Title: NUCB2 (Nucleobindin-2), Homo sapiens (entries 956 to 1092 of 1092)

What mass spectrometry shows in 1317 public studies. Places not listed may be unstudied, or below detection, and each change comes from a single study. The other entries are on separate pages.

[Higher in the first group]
- oxaliplatin vs untreated, both with scramble siRNA — human SW620 colorectal cancer cells — 3x (n=3)
- early-onset Alzheimer's disease vs age-matched cognitively unimpaired younger controls — post-mortem middle temporal lobe grey matter from human donors — 1.6x (n=11)
- MVA infection (12 h) vs mock-infected (12 h) — PMA-differentiated human THP-1 macrophages — 1.5x (n=2)
- MVA infection with cytosine arabinoside (12 h) vs mock-infected (12 h) — PMA-differentiated human THP-1 macrophages — 1.5x (n=2)
- temozolomide for 6 days vs untreated — human U251 glioblastoma cells under continuous temozolomide treatment — 1.7x (n=5)
- temozolomide for 10 days vs untreated — human U251 glioblastoma cells under continuous temozolomide treatment — 1.5x (n=5)
- fibroid vs myometrium — uterine fibroid tissue from women undergoing surgery vs uterine myometrium tissue from women undergoing surgery for uterine fibroids — 1.3x (n=39)
- 1 nM R1881 for 28 h vs DMSO — human VCaP prostate cancer cells after 2 days in hormone-deprived medium — 2.6x (n=3)
- GRASP55 knockout vs wild type — secreted proteins in culture medium of human WI-26 fibroblasts — 1.7x (n=4)

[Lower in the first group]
- dBET6-resistant vs parental — human A1847 ovarian cancer cells — 5.7x (n=4)
- thalidomide-degrader-resistant vs parental — human A1847 ovarian cancer cells — 2.3x (n=4)
- HSL siRNA knockdown vs control GFP siRNA — conditioned medium of human adipocytes differentiated in culture from adipose-derived stem cells — 1.7x (n=8)
- adipogenic differentiation (14 days) vs undifferentiated — human bone marrow-derived mesenchymal stromal cells expanded in culture — 1.8x (n=5)
- conversion into adipocyte-like cells vs non-converted fibroblasts — normal human dermal fibroblasts cultured in vitro — 1.7x (n=6)
- rosiglitazone vs solvent control — adipocytes differentiated in culture from stromal vascular fraction cells of human subcutaneous adipose tissue — 2.8x (n=7)
- 3D bioreactor vs 2D plate culture, supermeres — conditioned medium of human DiFi colorectal cancer cells — quantified only in Supermere 2D (n=3)
- active eosinophilic esophagitis vs controls without active disease — esophageal biopsies from people — 2.5x (n=15)
- neoplastic parenchyma vs histologically healthy acinar parenchyma — microdissected parenchymal regions of pancreas from pancreatic ductal adenocarcinoma patients — 3.9x (n=9)
- STIL vs FOXJ1-negative epithelium — laser-microdissected epithelial cells from human fallopian tube lesions and high-grade serous carcinoma — 1.9x (n=8)
- invasive carcinoma vs FOXJ1-negative epithelium — laser-microdissected epithelial cells from human fallopian tube lesions and high-grade serous carcinoma — 3.1x (n=6)
- 5 µM clomiphene citrate (24 h) vs untreated — secretome of human fallopian tube secretory epithelial cells expanded in culture from tubal tissue — 2.5x (n=3)
- 1 uM niclosamide vs DMSO — human foreskin fibroblasts (HFF) — 9.6x (n=3, technical repeats)
- 10 uM niclosamide vs DMSO — human foreskin fibroblasts (HFF) — 4.7x (n=3, technical repeats)
- V8 protease (24 h) vs vehicle control — culture medium of human HaCaT keratinocytes — 78x (n=5)
- hypoxia (1% O2, 1 week) vs normoxia (21% O2) — human HEK293 wild-type cells — 1.6x (n=3)
- POMGNT1 knockout vs wild type — human HEK293T cells — 2.5x (n=5)
- MG132 vs DMSO in complete medium — human HEK293T cells — 1.6x (n=4)
- MG132 vs DMSO in cysteine-free medium — human HEK293T cells — 1.8x (n=4)
- PRMT6 knockout vs none, both in JMJD5 knockout cells — human HepG2 cells — 1.5x (n=3)
- ATRA (10 µM, 72 h) vs no ATRA, wild type — human HL-60 cells — 1.6x (n=2)
- hydrogen peroxide (2 h, lysed 24 h later) vs untreated — proliferative early-passage human IMR90 lung fibroblasts — 1.7x (n=3)
- iPSC 201B7 vs parental dermal fibroblasts — human induced pluripotent stem cells 201B7 vs human dermal fibroblasts HDF1388 in culture — 5.5x (n=3)
- passage 0 vs day 17 of differentiation — human induced pluripotent stem cells differentiated into keratinocytes in culture — 1.5x (n=5)
- IFNγ plus LPS (48 h) vs untreated — macrophages differentiated from human induced pluripotent stem cells — 1.5x (n=3)
- MALAT1 knockdown vs negative control — human LM3 hepatocellular carcinoma cells — 1.6x (n=3)
- M1 macrophages vs monocytes — monocyte-derived myeloid cells from healthy human blood donors vs monocytes from healthy human blood donors — 3.8x (n=3)
- M2 macrophages vs monocytes — monocyte-derived myeloid cells from healthy human blood donors vs monocytes from healthy human blood donors — 4.4x (n=3)
- palbociclib (7 days) vs DMSO, serum-free medium for the last 24 h — human MDA-MB-231 breast cancer cells — 1.4x (n=3)
- formalin-fixed paraffin-embedded vs fresh frozen preservation — WHO grade I meningioma tumour tissue from patients — 2.1x (n=8)
- SORT1 overexpression vs empty vector — albumin-depleted conditioned medium from human MHCC97L hepatocellular carcinoma cells — 2.4x (n=3)
- TA shRNA knockdown vs wild type (10 days) — human MKL-1 Merkel cell carcinoma cells — 2x (n=3)
- 100 nM crenolanib vs DMSO control — extracellular vesicles secreted by human MOLM-14 acute myeloid leukemia cells — 1.6x (n=3)
- 10 nM crenolanib plus 50 nM HPI-1 vs DMSO control — extracellular vesicles secreted by human MOLM-14 acute myeloid leukemia cells — 1.5x (n=3)
- TGF-beta (24 h) vs unstimulated — human NCI-H1975 lung carcinoma cells — 2x (n=3)
- HPV8-E7 wild type vs empty vector — culture supernatant of human N/TERT keratinocytes grown on fibronectin — quantified only in empty vector (n=6)
- acinar cell carcinoma vs normal — formalin-fixed paraffin-embedded pancreas tissue from people — 3.3x (n=9)
- pancreatoblastoma vs normal — formalin-fixed paraffin-embedded pancreas tissue from people — 9.6x (n=9)
- pancreatic ductal adenocarcinoma vs normal — formalin-fixed paraffin-embedded pancreas tissue from people — 12x (n=9)
- pancreatoblastoma vs acinar cell carcinoma — formalin-fixed paraffin-embedded pancreas tissue from people — 3x (n=10)
- crenolanib vs PDGFB — conditioned medium of human pancreatic stellate cells — 1.6x (n=3)
- ZNF217 knockout vs wild type — human RC-K8 lymphoma cell clones — 2x (n=4)
- 48 h after enzymatic dissociation vs undissociated monolayer — human induced pluripotent stem cell-derived retinal pigment epithelium monolayers — 1.5x (n=3)
- enlarged cells vs contact-inhibited cells, both in palbociclib for 6 days — human RPE1 cells arrested in G1 with palbociclib — 1.6x (n=3)
- 2 days after wounding vs 1 day after wounding — full-thickness skin biopsies from leg wounds of healthy older adults — 1.3x (n=14)
- periprosthetic joint infection vs non-infectious arthroplasty failure — sonicate fluid from arthroplasty components removed at revision surgery from people — 2.7x (n=24)
- BAP1 overexpression vs control, after syncytiotrophoblast differentiation — syncytiotrophoblasts differentiated in culture from human trophoblast stem cells — 1.7x (n=3)
- chronic vs acute stimulation at day 6 — in vitro stimulated primary human T cells — 5x (n=3)
- chronic vs acute stimulation at day 8 — in vitro stimulated primary human T cells — 2.7x (n=3)
- Sjögren's syndrome dry eye vs healthy subjects — tear fluid collected on Schirmer strips from human adults — 4.6x (n=6)
- TNF plus cycloheximide (4 h) vs before treatment — culture supernatant of human THP-1 cells — 2x (n=4)
- TNF plus cycloheximide (24 h) vs before treatment — culture supernatant of human THP-1 cells — 4.4x (n=4)
- PMA-differentiated M0 macrophages vs undifferentiated THP-1 monocytes — PMA-differentiated human THP-1 macrophages vs human THP-1 cells — 3.2x (n=3)
- TNF plus Smac mimetic plus IDN-6556 (7 h) vs untreated — culture supernatant of human U937 cells — 6.3x (n=4)
- IDN-6556 added to TNF plus Smac mimetic (7 h) — culture supernatant of human U937 cells — 3.1x (n=4)
- reconditioning with whole blood vs decellularized — tissue-engineered human veins — 1.4x (n=15)
- TA shRNA knockdown vs no knockdown, both with doxycycline for 9 days — human WaGa Merkel cell carcinoma cells — 1.9x (n=3)
- TA shRNA knockdown vs wild type (10 days) — human WaGa Merkel cell carcinoma cells — 2x (n=3)

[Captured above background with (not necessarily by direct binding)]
- AHA-labeled newly synthesized protein enrichment vs methionine-only negative control, both untreated — newly synthesized proteins enriched by click chemistry from culture medium of human A375 melanoma cells — quantified only in AHA control (n=4)
- calnexin-HA pull-down vs untagged-cell pull-down, mock-infected — anti-HA pull-downs of ER-enriched post-mitochondrial fractions from human A549 cells — 2.5x (n=6)
- nanoparticle set B enrichment vs no nanoparticles — human cerebrospinal fluid peptides in the flow-through of mixed-mode anion exchange glycopeptide enrichment — 5.2x (n=2)
- IL-23alpha co-IP vs empty vector, both UV-irradiated — co-immunoprecipitates from transfected human cells — quantified only in IL-23alpha wt UV (n=3)
- x-alk-IAA probe with UV vs without UV — neutravidin pull-downs of clicked probe-labeled proteins from human epithelial cancer cells — quantified only in x-alk-IAA UV (n=4)
- x-alk-TA probe with UV vs without UV — neutravidin pull-downs of clicked probe-labeled proteins from human epithelial cancer cells — 6.4x (n=4)
- PRSS35-BirA-HA induced with doxycycline vs uninduced vehicle control — streptavidin pull-downs from human primary fibroblasts expressing PRSS35-BirA-HA — quantified only in Dox PRSS35-BirA (n=3)
- HA lysosome IP vs FLAG control IP, both DMSO-treated — lysosome immunoprecipitates (LysoIP, HA-tagged) from patient-derived glioblastoma stem-like cells vs FLAG-tag control immunoprecipitates from patient-derived glioblastoma stem-like cells — 9.1x (n=4)
- HA lysosome IP vs FLAG control IP, both mepazine-treated — lysosome immunoprecipitates (LysoIP, HA-tagged) from patient-derived glioblastoma stem-like cells vs FLAG-tag control immunoprecipitates from patient-derived glioblastoma stem-like cells — 12x (n=4)
- APEX2-CFTR WT pull-down vs non-transfected cells — streptavidin pull-downs of biotinylated proteins from human HEK293 cells — quantified only in APEX2-CFTR WT (n=3)
- CPOX-HA pull-down vs mock — anti-HA pull-downs from human HEK293 cells — 3.2x (n=4)
- BirA*-LSD1 pull-down vs BirA*-NLS — streptavidin pull-downs from human HEK293T cells transiently expressing BirA* fusion proteins — quantified only in LSD1 bait (n=3)
- TMEM192-3xHA vs TMEM192-2xFLAG IP, in parental cells — lysosome immunoprecipitations from human 293T cells expressing tagged TMEM192 — 6.8x (n=4)
- TMEM192-3xHA vs TMEM192-2xFLAG IP, in TECPR2 mutant cells — lysosome immunoprecipitations from human 293T cells expressing tagged TMEM192 — 9x (n=4)
- TRMT112-BirA* pull-down vs eGFP-BirA* — BioID streptavidin pull-downs from human HEK293T cells — 6x (n=5)
- GPER1-APEX2 proximity labelling vs APEX2-NES control — streptavidin pull-downs of biotinylated proteins from human HEK293T cells transiently expressing APEX2 fusion proteins — 7.1x (n=3)
- GPER1-APEX2 with estradiol vs APEX2-NES control — streptavidin pull-downs of biotinylated proteins from human HEK293T cells transiently expressing APEX2 fusion proteins — 5x (n=3)
- Af1521 beads vs empty beads, with macrodomain 1 mutant PARP14 expressed — Af1521 macrodomain pull-downs from human HEK293T cells expressing YFP-PARP14 vs empty control-bead pull-downs from human HEK293T cells expressing YFP-PARP14 — 2.4x (n=5, technical repeats)
- probe 5b (2 µM, 1 h) vs DMSO — probe-labelled proteins enriched by NeutrAvidin pull-down from human Jurkat cells — 5.4x (n=3)
- LOX-BioID pull-down vs control pull-down — streptavidin pull-downs from human MDA-MB-468 cells — quantified only in LOX BioID (n=3)
- probe 1 vs Navtemadlin alone without probe — streptavidin-enriched proteins from human SJSA-1 cells photo-crosslinked with clickable probes — quantified only in Probe 1 (n=4)
- probe 2 vs Navtemadlin alone without probe — streptavidin-enriched proteins from human SJSA-1 cells photo-crosslinked with clickable probes — quantified only in Probe 2 (n=4)
- OB-b3 probe (1 µM) vs null probe (20 µM) — biotin-azide Neutravidin pull-downs of photo-crosslinked probe-labelled proteins from human SJSA-1 cells — 31x (n=4)
- OP-1 probe (10 µM) vs null probe (20 µM) — biotin-azide Neutravidin pull-downs of photo-crosslinked probe-labelled proteins from human SJSA-1 cells — 23x (n=4)
- PP-2 probe (5 µM) vs null probe (20 µM) — biotin-azide Neutravidin pull-downs of photo-crosslinked probe-labelled proteins from human SJSA-1 cells — 36x (n=4)
- OB-b3 probe vs parent compound OB-b alone — streptavidin-type (NeutrAvidin) enrichment of probe-labelled proteins from human SJSA-1 cells — quantified only in probe (n=4)
- probe PP-2 vs parent compound without probe — biotin-neutravidin enrichments of photo-crosslinked, clicked proteins from human SJSA-1 osteosarcoma cells — quantified only in probe (n=4)

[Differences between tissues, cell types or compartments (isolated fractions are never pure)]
- embryonal carcinoma cells vs foreskin fibroblasts — Homo sapiens — 6.2x lower (n=3)
- late vs early endosomes, infected without amphotericin B — Homo sapiens A549 cells — 7.8x lower (n=3)
- primary adipocytes vs stromal vascular fraction — Homo sapiens — 2.2x lower (n=7)
- anion exchange early peak vs protein extract — guanidine-HCl extracts of thoracic aortic aneurysm tissue from patients — 20x higher (n=3)
- EV-rich SEC fraction vs bulk protein SEC fraction — Homo sapiens ascites — 22x higher (n=12)
- CAF secretome vs colorectal cancer cell secretome — Homo sapiens culture medium — 1.5x higher (n=9)
- cancer-associated fibroblasts vs cancer cell lines — Homo sapiens — 2.7x higher (n=3)
- membrane/organelle fraction vs cytosol, resting cells — Homo sapiens CD4+ T cells — 2.8x higher (n=3)
- isolated cerebral vessels vs bulk cortical tissue — cortical brain tissue of healthy adult humans — 3.2x higher (n=4)
- extracellular vesicles vs input CSF — Homo sapiens cerebrospinal fluid — 4.2x lower (n=2, technical repeats)
- cultured fibroblasts vs cultured keratinocytes — Homo sapiens — 2.7x higher (n=5)
- supermeres vs extracellular vesicle pellet, 2D culture — conditioned medium of human DiFi colorectal cancer cells — quantified only in Supermere 2D (n=3)
- embryonic stem cells vs foreskin fibroblasts — Homo sapiens — 8.6x lower (n=3)
- FOXJ1-positive vs FOXJ1-negative epithelium — laser-microdissected epithelial cells from human fallopian tube lesions and high-grade serous carcinoma — 1.6x higher (n=25)
- fibroblasts vs embryonic stem cells — Homo sapiens — 5.3x higher (n=3)
- fibroblasts vs iPSCs — Homo sapiens — 3.9x higher (n=3)
- foreskin fibroblasts vs H9 embryonic stem cells — Homo sapiens — 2.4x higher (n=3)
- foreskin fibroblasts vs HS980 embryonic stem cells — Homo sapiens — 2.2x higher (n=3)
- nuclear vs cytoplasmic fraction, mock-infected — Homo sapiens foreskin fibroblasts — 5.8x lower (n=3)
- immortalized HCMEC/D3 cells vs primary HBMVEC — Homo sapiens — 1.7x lower (n=3)
- HCT116 vs HCT15 cells, both with BSA vehicle — Homo sapiens — 1.5x lower (n=6)
- nuclear fraction vs cytoplasmic fraction — Homo sapiens HEK293F cells — 1.7x lower (n=4)
- microsomes vs cell lysate — human HEK293T cells expressing cleavable epitope-tagged REEP5 — 2.9x higher (n=3)
- microsomes vs cell lysate — human HEK293T cells expressing cleavable epitope-tagged SEC61b — 2.5x higher (n=3)
- hiPS cells vs HEK293 cells, both carrying inducible KRAB-dCas9 — Homo sapiens — 4.4x lower (n=3)
- 30,000 g pellet vs 10,000 g pellet — extracellular vesicles from conditioned medium of human Jurkat cells — 1.7x lower (n=3)
- KURAMOCHI vs OVSAHO cells — Homo sapiens — 4.5x lower (n=6)
- KURAMOCHI vs CAOV3 cells — Homo sapiens — 2.7x lower (n=6)
- liver sinusoidal endothelial cells vs hepatocytes — Homo sapiens — 2.4x lower (n=3)
- low-density vs normal-density neutrophils, both after surgery — Homo sapiens — 4x higher (n=4)
- MoVes vs small EVs — extracellular vesicles from human MDA-MB-231 breast cancer cells — 5.4x higher (n=3)
- nucleus vs whole cell input — human neural stem cells — 2.6x lower (n=4)
- nucleus vs cytosol — human neural stem cells — 3x lower (n=4)
- hSYN1::dTomato+ neurons vs SOX2::EGFP+ progenitors at day 40 — Homo sapiens — 1.4x higher (n=3)
- hSYN1::dTomato+ neurons vs SOX2::EGFP+ progenitors at day 60 — Homo sapiens — 1.5x higher (n=3)
- stroma vs tumor epithelium — Homo sapiens — 2.3x lower (n=15)
- RKO cells vs iPSCs — Homo sapiens — 2.2x higher (n=3)
- SCC-25 cells vs HSC-6 cells — Homo sapiens — 2.4x lower (n=3)
- extracellular vesicles vs whole cell lysate — Homo sapiens trophectoderm stem cells — 2.6x lower (n=6)
- whole adipose tissue vs stromal vascular fraction — Homo sapiens — 1.8x lower (n=7)

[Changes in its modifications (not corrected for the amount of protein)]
- S332 phosphorylation (P80303): long-term estrogen-deprived (LTED) vs parental, both serum-starved and unstimulated — human MCF7 breast cancer cells — 23x higher (n=3)
- S332 phosphorylation (P80303): tamoxifen-resistant (TAMR) vs parental, both serum-starved and unstimulated — human MCF7 breast cancer cells — 11x higher (n=3)
- S332 phosphorylation (P80303): 2 µM rosiglitazone vs solvent control — differentiated human SGBS adipocytes at day 12 — 3.2x lower (n=4)